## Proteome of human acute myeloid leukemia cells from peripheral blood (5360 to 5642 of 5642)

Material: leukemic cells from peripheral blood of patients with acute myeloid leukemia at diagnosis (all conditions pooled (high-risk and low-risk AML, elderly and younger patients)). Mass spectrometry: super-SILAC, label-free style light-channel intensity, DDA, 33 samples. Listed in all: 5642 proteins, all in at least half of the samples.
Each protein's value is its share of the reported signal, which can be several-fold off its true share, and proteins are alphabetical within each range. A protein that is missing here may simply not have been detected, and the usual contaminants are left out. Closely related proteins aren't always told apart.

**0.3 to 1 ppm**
1-acylglycerol-3-phosphate O-acyltransferase ABHD5 (ABHD5); BRCA1-A complex subunit Abraxas 1 (ABRAXAS1); Actin-related protein 6 (ACTR6); Double-stranded RNA-specific editase 1 (ADARB1); 2-aminoethanethiol dioxygenase (ADO); Afadin (AFDN); AF4/FMR2 family member 1 (AFF1); AF4/FMR2 family member 4 (AFF4); ATPase family gene 2 protein homolog B (AFG2B); Mitochondrial 10-formyltetrahydrofolate dehydrogenase (ALDH1L2); Protein angel homolog 2 (ANGEL2); Annexin A8-like protein 1 (ANXA8L1/ANXA8); Rho GTPase-activating protein 26 (ARHGAP26); Rho GTPase-activating protein 31 (ARHGAP31); AT-rich interactive domain-containing protein 5A (ARID5A); ARL14 effector protein (ARL14EP); ADP-ribosylation factor-like protein 2-binding protein (ARL2BP).
ATPase family AAA domain-containing protein 3B (ATAD3B); Attractin (ATRN); Aurora kinase B (AURKB); BAR/IMD domain-containing adapter protein 2 (BAIAP2); BAR/IMD domain-containing adapter protein 2-like 1 (BAIAP2L1); Protein BANP (BANP); Ubiquitin carboxyl-terminal hydrolase BAP1 (BAP1); B-cell linker protein (BLNK); Bromodomain-containing protein 9 (BRD9); Biotinidase (BTD); Calcineurin-binding protein cabin-1 (CABIN1); CD70 antigen (CD70); Mitochondrial tRNA methylthiotransferase CDK5RAP1 (CDK5RAP1); Cell surface hyaluronidase CEMIP2 (CEMIP2); Centrosomal protein of 63 kDa (CEP63); Glutathione-specific gamma-glutamylcyclotransferase 2 (CHAC2); C-Maf-inducing protein (CMIP).
Ubiquinone biosynthesis protein COQ4 homolog, mitochondrial (COQ4); DNA-directed RNA polymerase III subunit RPC9 (CRCP); Death-associated protein kinase 1 (DAPK1); DDB1- and CUL4-associated factor 16 (DCAF16); Dynactin subunit 5 (DCTN5); DENN domain-containing protein 4B (DENND4B); Putative pre-mRNA-splicing factor ATP-dependent RNA helicase DHX32 (DHX32); ATP-dependent RNA helicase DHX33 (DHX33); DIS3-like exonuclease 2 (DIS3L2); Probable E3 ubiquitin-protein ligase DTX2 (DTX2); tRNA-dihydrouridine(16/17) synthase [NAD(P)(+)]-like (DUS1L); tRNA-dihydrouridine(20) synthase [NAD(P)+]-like (DUS2); Transcription factor E2F4 (E2F4); Eukaryotic translation initiation factor 4E type 2 (EIF4E2); Eukaryotic translation initiation factor 4E transporter (EIF4ENIF1); Endonuclease G, mitochondrial (ENDOG); Endoglin (ENG).
Ectopic P granules protein 5 homolog (EPG5); Glutamate-rich protein 1 (ERICH1); Steroid hormone receptor ERR1 (ESRRA); Ethanolamine kinase 1 (ETNK1); Fas apoptotic inhibitory molecule 1 (FAIM); F-box/LRR-repeat protein 6 (FBXL6); F-box only protein 3 (FBXO3); FHF complex subunit HOOK-interacting protein 2B (FHIP2B); Peptidyl-prolyl cis-trans isomerase FKBP7 (FKBP7); Folylpolyglutamate synthase, mitochondrial (FPGS); Fucose-1-phosphate guanylyltransferase (FPGT); FERM domain-containing protein 8 (FRMD8); 40S small subunit processome assembly factor 1 (FSAF1); Alpha-(1,3)-fucosyltransferase 4 (FUT4); FYVE and coiled-coil domain-containing protein 1 (FYCO1); Glycerophosphodiester phosphodiesterase 1 (GDE1); Glutathione hydrolase 5 proenzyme (GGT5).
DNA replication complex GINS protein PSF1 (GINS1); DNA replication complex GINS protein PSF2 (GINS2); Glycosyltransferase 8 domain-containing protein 1 (GLT8D1); GPN-loop GTPase 1 (GPN1); Putative GTP-binding protein 6 (GTPBP6); Translation factor GUF1, mitochondrial (GUF1); Histone H1.3 (H1-3); HAUS augmin-like complex subunit 4 (HAUS4); HAUS augmin-like complex subunit 6 (HAUS6); HAUS augmin-like complex subunit 7 (HAUS7); HAUS augmin-like complex subunit 8 (HAUS8); HEAT repeat-containing protein 5A (HEATR5A); HEAT repeat-containing protein 6 (HEATR6); Lymphoid-specific helicase (HELLS); E3 ubiquitin-protein ligase HERC2 (HERC2); Iron-sulfur cluster co-chaperone protein HscB (HSCB); Hematopoietic SH2 domain-containing protein (HSH2D).
Putative hydroxypyruvate isomerase (HYI); Chromatin-remodeling ATPase INO80 (INO80); Inositol hexakisphosphate kinase 1 (IP6K1); Insulin receptor substrate 2 (IRS2); Kalirin (KALRN); Potassium voltage-gated channel subfamily KQT member 5 (KCNQ5); Lysine-specific demethylase 5C (KDM5C); Kinase D-interacting substrate of 220 kDa (KIDINS220); Kinesin-like protein KIF15 (KIF15); Kinesin-like protein KIF3A (KIF3A); Kinesin-like protein KIFC1 (KIFC1); Krueppel-like factor 16 (KLF16); Kelch domain-containing protein 4 (KLHDC4); Trans-3-hydroxy-L-proline dehydratase (L3HYPDH); La-related protein 1B (LARP1B); La-related protein 4 (LARP4); Tyrosine-protein kinase Lck (LCK).
Leukocyte receptor cluster member 9 (LENG9); Lck-interacting transmembrane adapter 1 (LIME1); Lysophospholipid acyltransferase LPCAT4 (LPCAT4); Leucine-rich repeat-containing protein 58 (LRRC58); Mucosa-associated lymphoid tissue lymphoma translocation protein 1 (MALT1); Dual specificity mitogen-activated protein kinase kinase 7 (MAP2K7); Microtubule-associated serine/threonine-protein kinase 3 (MAST3); NADP-dependent malic enzyme (ME1); Mediator of RNA polymerase II transcription subunit 13-like (MED13L); Mediator of RNA polymerase II transcription subunit 31 (MED31); Mediator of RNA polymerase II transcription subunit 6 (MED6); Maternal embryonic leucine zipper kinase (MELK); Ribosome assembly protein METTL17, mitochondrial (METTL17); Max-binding protein MNT (MNT); Adenylyltransferase and sulfurtransferase MOCS3 (MOCS3); Myosin phosphatase Rho-interacting protein (MPRIP); rRNA methyltransferase 2, mitochondrial (MRM2).
Small ribosomal subunit protein bS18m (MRPS18C); MSL complex subunit 3 (MSL3); Microtubule cross-linking factor 2 (MTCL2); Protein NEDD1 (NEDD1); Nucleolus and neural progenitor protein (NEPRO); NF-X1-type zinc finger protein NFXL1 (NFXL1); Na(+)/H(+) exchange regulatory cofactor NHE-RF2 (NHERF2); Ninjurin-1 (NINJ1); Transforming growth factor beta activator LRRC33 (NRROS); Protein FAN (NSMAF); Nucleolar and spindle-associated protein 1 (NUSAP1); Mimecan (OGN); Optineurin (OPTN); Oxysterol-binding protein-related protein 2 (OSBPL2); Oxidation resistance protein 1 (OXR1); S-geranylgeranyl-glutathione receptor P2RY8 (P2RY8); Pannexin-1 (PANX1).
Pyruvate carboxylase, mitochondrial (PC); All trans-polyprenyl-diphosphate synthase PDSS2 (PDSS2); 6-phosphofructo-2-kinase/fructose-2,6-bisphosphatase 2 (PFKFB2); CDP-diacylglycerol--glycerol-3-phosphate 3-phosphatidyltransferase, mitochondrial (PGS1); PHD finger protein 10 (PHF10); GPI ethanolamine phosphate transferase 2, catalytic subunit (PIGG); GPI ethanolamine phosphate transferase 3, catalytic subunit (PIGO); Phosphatidylinositol 4-phosphate 3-kinase C2 domain-containing subunit alpha (PIK3C2A); Pirin (PIR); Perilipin-2 (PLIN2); Plastin-3 (PLS3); Mismatch repair endonuclease PMS2 (PMS2); Patatin-like phospholipase domain-containing protein 4 (PNPLA4); Nuclear envelope pore membrane protein POM 121C (POM121C); PR domain zinc finger protein 10 (PRDM10); Pre-mRNA-splicing factor 18 (PRPF18); Proline-rich protein 12 (PRR12).
Ras-related protein Rab-33A (RAB33A); Rab9 effector protein with kelch motifs (RABEPK); DNA repair protein RAD51 homolog 1 (RAD51); Ran guanine nucleotide release factor (RANGRF); Rap guanine nucleotide exchange factor 6 (RAPGEF6); Ribokinase (RBKS); Retinoblastoma-like protein 2 (RBL2); Reticulocalbin-3 (RCN3); RAB11-binding protein RELCH (RELCH); Riboflavin kinase (RFK); Blood group Rh(CE) polypeptide (RHCE/RHD); Ras and Rab interactor 1 (RIN1); Zinc finger protein Rlf (RLF); Regulator of microtubule dynamics protein 2 (RMDN2); E3 ubiquitin-protein ligase RNF181 (RNF181); E3 ubiquitin-protein ligase RNF25 (RNF25); Reactive oxygen species modulator 1 (ROMO1).
Ribonuclease P protein subunit p14 (RPP14); Ribonuclease P protein subunit p25 (RPP25); Ribosomal protein S6 kinase beta-2 (RPS6KB2); RWD domain-containing protein 4 (RWDD4); Retinoic acid receptor RXR-beta (RXRB); Sacsin (SACS); SAM and SH3 domain-containing protein 1 (SASH1); Protein-associating with the carboxyl-terminal domain of ezrin (SCYL3); Serine dehydratase-like (SDSL); Protein adenylyltransferase SelO, mitochondrial (SELENOO); O-phosphoseryl-tRNA(Sec) selenium transferase (SEPSECS); Histone-lysine N-methyltransferase SETMAR (SETMAR); Sideroflexin-5 (SFXN5); E3 ubiquitin-protein ligase SH3RF1 (SH3RF1); Nucleotide exchange factor SIL1 (SIL1); SIN3-HDAC complex-associated factor (SINHCAF); NAD-dependent protein deacetylase sirtuin-1 (SIRT1).
Solute carrier family 12 member 7 (SLC12A7); Mitochondrial nicotinamide adenine dinucleotide transporter SLC25A51 (SLC25A51/SLC25A52); Equilibrative nucleoside transporter 3 (SLC29A3); Solute carrier family 35 member B1 (SLC35B1); Solute carrier family 35 member F2 (SLC35F2); Solute carrier family 41 member 3 (SLC41A3); U11/U12 small nuclear ribonucleoprotein 35 kDa protein (SNRNP35); Beta-2-syntrophin (SNTB2); Kinetochore protein Spc24 (SPC24); Kinetochore protein Spc25 (SPC25); SPRY domain-containing protein 3 (SPRYD3); Protein SREK1IP1 (SREK1IP1); Supervillin (SVIL); KICSTOR complex protein SZT2 (SZT2); TAF5-like RNA polymerase II p300/CBP-associated factor-associated factor 65 kDa subunit 5L (TAF5L); TAF6-like RNA polymerase II p300/CBP-associated factor-associated factor 65 kDa subunit 6L (TAF6L); Transcription initiation factor TFIID subunit 8 (TAF8).
Tax1-binding protein 1 (TAX1BP1); Tax1-binding protein 3 (TAX1BP3); TBC1 domain family member 10B (TBC1D10B); TATA box-binding protein-like 1 (TBPL1); Telomerase protein component 1 (TEP1); tRNA (32-2'-O)-methyltransferase regulator THADA (THADA); Toll-like receptor 6 (TLR6); Transmembrane channel-like protein 8 (TMC8); Transmembrane protein 141 (TMEM141); Transmembrane protein 161A (TMEM161A); Protein O-mannosyl-transferase TMEM260 (TMEM260); 182 kDa tankyrase-1-binding protein (TNKS1BP1); Targeting protein for Xklp2 (TPX2); TNF receptor-associated factor 5 (TRAF5); Tripartite motif-containing protein 14 (TRIM14); tRNA dimethylallyltransferase (TRIT1); tRNA selenocysteine 1-associated protein 1 (TRNAU1AP).
tRNA 2'-phosphotransferase 1 (TRPT1); Pseudouridylate synthase TRUB1 (TRUB1); Hamartin (TSC1); Tuberin (TSC2); tRNA-splicing endonuclease subunit Sen15 (TSEN15); Pre-rRNA-processing protein TSR2 homolog (TSR2); Tetratricopeptide repeat protein 7A (TTC7A); Gamma-tubulin complex component 6 (TUBGCP6); Gamma-taxilin (TXLNG); Ubiquitin-conjugating enzyme E2 S (UBE2S); E3 ubiquitin-protein ligase UBR2 (UBR2); Uridine-cytidine kinase-like 1 (UCKL1); Ceramide glucosyltransferase (UGCG); RING finger protein unkempt homolog (UNK); Ubiquitin carboxyl-terminal hydrolase 32 (USP32); Ubiquitin carboxyl-terminal hydrolase 40 (USP40); Vesicle-associated membrane protein 2 (VAMP2).
Valine--tRNA ligase, mitochondrial (VARS2); Vacuolar ATPase assembly protein VMA12 (VMA12); WD repeat and FYVE domain-containing protein 2 (WDFY2); WD repeat-containing protein 13 (WDR13); WD repeat, SAM and U-box domain-containing protein 1 (WDSUB1); Bifunctional 3'-5' exonuclease/ATP-dependent helicase WRN (WRN); Xaa-Pro aminopeptidase 3 (XPNPEP3); YEATS domain-containing protein 2 (YEATS2); Threonylcarbamoyl-AMP synthase (YRDC); Transcriptional regulator Kaiso (ZBTB33); AN1-type zinc finger protein 2B (ZFAND2B); Zinc finger C3H1 domain-containing protein (ZFC3H1); Zinc finger protein 131 (ZNF131); Zinc finger protein 280D (ZNF280D); Zinc finger protein 574 (ZNF574); Zinc finger protein 629 (ZNF629); Protein ZNRD2 (ZNRD2).
Protein zyg-11 homolog B (ZYG11B).

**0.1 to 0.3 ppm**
4-aminobutyrate aminotransferase, mitochondrial (ABAT); Ankyrin repeat domain-containing protein 12 (ANKRD12); Cell division cycle protein 20 homolog (CDC20); Cellular retinoic acid-binding protein 1 (CRABP1); Protein DPCD (DPCD); Protein FAM118A (FAM118A); Alanine aminotransferase 2 (GPT2); BLOC-2 complex member HPS5 (HPS5); Katanin p60 ATPase-containing subunit A1 (KATNA1); Lysine-specific demethylase 5B (KDM5B); Methylenetetrahydrofolate reductase (NADPH) (MTHFR); Myosin-binding protein H (MYBPH); GATOR1 complex protein NPRL2 (NPRL2); Protein mono-ADP-ribosyltransferase PARP16 (PARP16); Phosphoinositide 3-kinase regulatory subunit 5 (PIK3R5); Putative ribosome-binding factor A, mitochondrial (RBFA); Sodium-coupled neutral amino acid transporter 5 (SLC38A5); Nonsense-mediated mRNA decay factor SMG5 (SMG5).
Spindlin interactor and repressor of chromatin-binding protein (SPINDOC); Thioredoxin-like protein 4B (TXNL4B); Zinc finger CCHC domain-containing protein 9 (ZCCHC9); Box C/D snoRNA protein 1 (ZNHIT6).

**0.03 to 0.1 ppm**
Cystathionine beta-synthase (CBS); Codanin-1 (CDAN1); Little elongation complex subunit 2 (ICE2); All trans-polyprenyl-diphosphate synthase PDSS1 (PDSS1); Protein phosphatase 1 regulatory subunit 27 (PPP1R27).